Title: Sus scrofa MAPK12 Mitogen-activated protein kinase

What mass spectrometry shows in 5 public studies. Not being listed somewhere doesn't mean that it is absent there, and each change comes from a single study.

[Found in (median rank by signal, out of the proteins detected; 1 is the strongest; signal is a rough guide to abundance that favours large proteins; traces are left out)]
- skeletal muscle	no. 1000 of 3000 (1 study)
- longissimus dorsi muscle	no. 1400 of 5100 (1 study)
- heart left ventricle	no. 1600 of 3500 (1 study)
- pancreas	no. 4700 of 6900 (1 study)
- pancreatic ductal organoids	no. 5200 of 8300 (1 study)

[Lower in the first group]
- Duchenne muscular dystrophy model (DMD exon 52 deletion) vs wild type — skeletal muscle (tibialis cranialis) of 3.5-month-old pigs — 2.6x (n=3)